== Mus musculus ATP-dependent DNA helicase Q1 (Recql) ==

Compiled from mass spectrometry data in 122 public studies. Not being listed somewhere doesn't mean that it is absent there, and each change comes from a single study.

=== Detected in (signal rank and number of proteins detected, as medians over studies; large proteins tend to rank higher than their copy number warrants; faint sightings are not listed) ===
* N9 microglia [#720 of 6300 (1 study)]
* spinal cord macrophages [#1200 of 8400 (1 study)]
* NSC-34 cells [#1700 of 6300 (1 study)]
* spermatocytes [#1900 of 7000 (1 study)]
* nucleus pulposus [#1800 of 4300 (1 study)]
* T-cell blasts [#2000 of 4100 (1 study)]
* embryo head [#2600 of 7400 (1 study)]
* round spermatids [#2400 of 6100 (2 studies, 2200 to 2600)]
* spermatogonia [#2700 of 7300 (1 study)]
* naive CD4+ T cells [#2100 of 4200 (2 studies, 1800 to 2300)]
* MH22a cells [#2600 of 6300 (1 study)]
* pancreas [#2900 of 7900 (1 study)]
* testis [#2800 of 7200 (5 studies, 2000 to 3300)]
* spleen B cells [#2600 of 5900 (2 studies, 2300 to 2800)]
* B cells [#2800 of 6800 (2 studies, 2700 to 2800)]
* activated CD4+ T cells [#2300 of 4800 (1 study)]
* cortical astrocytes [#2800 of 6500 (1 study)]
* midbrain [#2600 of 5100 (1 study)]
* inhibitory forebrain neurons [#2300 of 3800 (1 study)]
* blood progenitor cells [#3400 of 8300 (1 study)]
* CD4+ T cells [#3200 of 7100 (6 studies, 2300 to 4400)]
* T cells [#3000 of 6100 (3 studies, 2400 to 3600)]
* oocytes [#2700 of 4800 (2 studies, 1900 to 3400)]
* neocortex [#2700 of 5100 (1 study)]
* MIN6 cells [#3500 of 8300 (1 study)]
* cytotoxic T cells [#3200 of 6700 (4 studies, 2800 to 3300)]
* muscle stem cells [#3200 of 6900 (1 study)]
* activated B cells [#3400 of 7800 (2 studies, 2900 to 3900)]
* MutuDC cells [#3200 of 6400 (1 study)]
* naive CD8+ T cells [#2700 of 4700 (2 studies, 2700 to 2800)]
* spinal cord stem cell cultures [#3500 of 7700 (1 study)]
* Th17 cells [#3100 of 6000 (1 study)]
* CD8+ T cells [#3300 of 6800 (8 studies, middle half 2900 to 3600)]
* Hepa 1-6 cells [#3600 of 7800 (1 study)]
* lymph node T cells [#3400 of 7000 (1 study)]
* bone marrow inflammatory monocytes [#3400 of 6700 (1 study)]
* B16-F10 cells [#3600 of 7400 (1 study)]
* Th2 cells [#3500 of 7200 (2 studies, 3200 to 3900)]
* hematopoietic progenitor cells [#3400 of 6600 (1 study)]
* preMegE bone marrow progenitors [#2800 of 4200 (1 study)]
* embryonic fibroblasts [#3600 of 6900 (8 studies, middle half 3200 to 4200)]
* lung [#3700 of 7000 (7 studies, 3300 to 5700)]
* primary neurons [#4200 of 9200 (1 study)]
* glomeruli [#4500 of 9700 (1 study)]
* retina [#3900 of 7300 (1 study)]
* blood myeloid cells [#3600 of 6000 (1 study)]
* BMA3.1A7 cells [#3400 of 5500 (1 study)]
* γδT17 cells [#3600 of 6100 (1 study)]
* cortical neurons [#3800 of 6600 (2 studies, 3000 to 4600)]
* ML-1 cells [#3900 of 7000 (1 study)]
* spleen [#4100 of 7800 (6 studies, 3600 to 5100)]
* cerebellum [#3900 of 6900 (1 study)]
* small intestine [#3400 of 5200 (1 study)]
* NIH-3T3 cells [#3900 of 6800 (3 studies, 2600 to 4100)]
* pluripotent stem cells [#4000 of 7000 (1 study)]
* Ba/F3 cells [#3500 of 5300 (2 studies, 3400 to 3600)]
* somites [#4200 of 7500 (1 study)]
* immortalized bone marrow-derived macrophages [#3500 of 5100 (1 study)]
* embryonic stem cells [#3900 of 6400 (5 studies, 2600 to 4900)]
* anterior presomitic mesoderm [#4300 of 7500 (1 study)]
* E0771 cells [#3800 of 6000 (1 study)]
* bone marrow [#4400 of 7600 (2 studies, 3300 to 5400)]
* bone marrow-derived macrophages [#4200 of 7000 (2 studies, 3900 to 4400)]
* RAW264.7 cells [#3900 of 5700 (2 studies, 3400 to 4300)]
* thymus [#4500 of 7900 (2 studies, 4300 to 4800)]
* fibroblasts [#4600 of 7900 (1 study)]
* posterior presomitic mesoderm [#4500 of 7400 (1 study)]
* large intestine [#4800 of 7300 (1 study)]
* ovary [#5100 of 7900 (1 study)]
* IMG microglial cells [#5100 of 7700 (2 studies, 5100 to 5200)]
* forebrain [#5300 of 7600 (1 study)]
* thoracic aorta [#5400 of 7900 (1 study)]
* colon [#6200 of 9400 (2 studies, 5800 to 6500)]
* hepatoma cells [#6000 of 8600 (1 study)]

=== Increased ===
* wild-type C. rodentium-attached cells (6 dpi) vs uninfected, in EpCAM+ colonic epithelial cells sorted from distal colon of C57BL/6 mice: 1.3x (n=3)
* CRM12 C. rodentium-attached cells (6 dpi) vs uninfected, in EpCAM+ colonic epithelial cells sorted from distal colon of C57BL/6 mice: 1.4x (n=3)
* 72 h vs 0 h, in mouse embryonic stem cell-derived gastruloids: 1.6x (n=3)
* 96 h vs 0 h, in mouse embryonic stem cell-derived gastruloids: 1.6x (n=3)
* 120 h vs 0 h, in mouse embryonic stem cell-derived gastruloids: 1.7x (n=3)
* Ndufs4 knockout vs non-targeting control, in allograft tumors of mouse melanoma cells grown in C57BL/6 mice: 1.7x (n=4)
* zygotene vs leptotene spermatocytes, in sorted male germ cells from mouse testis: 1.7x (n=3)

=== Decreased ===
* anti-CD40 (40 h) vs naive, in B cells purified from lymph nodes of adult C57BL/6 mice: 1.6x (n=3)
* anti-IgM + anti-CD40 (40 h) vs naive, in B cells purified from lymph nodes of adult C57BL/6 mice: 1.6x (n=3)
* anti-IgM + anti-CD40 + IL-4 (40 h) vs naive, in B cells purified from lymph nodes of adult C57BL/6 mice: 1.7x (n=3)
* anti-IgM + IL-4 (40 h) vs naive, in B cells purified from lymph nodes of adult C57BL/6 mice: 1.8x (n=3)
* Compound 27 Elovl1 inhibitor (5 days) vs vehicle, in cytoplasmic fraction of bone marrow cells from INR leukemic mice co-cultured with bone marrow endothelial cells: 1.8x (n=3)
* 4 weeks vs 1 week of age, in brain of C57BL/6J mice: 1.7x (n=9)
* 6-AN/Cys@ZIF-8 (24 h) vs untreated, in mouse Hepa1-6 hepatoma cells: 2.7x (n=4)
* 4 weeks vs 1 week of age, in kidney of C57BL/6J mice: 1.8x (n=10)
* osmotic stress (sucrose 450 mosm/L, 24 h) vs control medium, both Bpgm knockdown, in mouse embryonic fibroblast (MEF) cells: 2.5x (n=5)
* postnatal day 5 vs day 2, in oocytes isolated from mouse ovaries: 1.7x (n=6)

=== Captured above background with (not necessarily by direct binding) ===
* GR ChIP vs IgG ChIP, low-fat diet, in anti-GR chromatin pull-downs from liver of mice on a low-fat diet vs anti-IgG chromatin pull-downs from liver of mice on a low-fat diet: quantified only in LF GR (n=3)
* GR ChIP vs IgG ChIP, high-fat diet, in anti-GR chromatin pull-downs from liver of mice on a high-fat diet vs anti-IgG chromatin pull-downs from liver of mice on a high-fat diet: quantified only in HF GR (n=3)
* double-stranded ISD vs single-stranded ISD DNA, in nucleic acid affinity pull-downs from lysates of mouse RAW 264.7 macrophages: 2.5x (n=4)

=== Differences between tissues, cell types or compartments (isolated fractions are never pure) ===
* nucleus vs whole cell input, in mouse neural stem cells: 1.6x higher (n=4)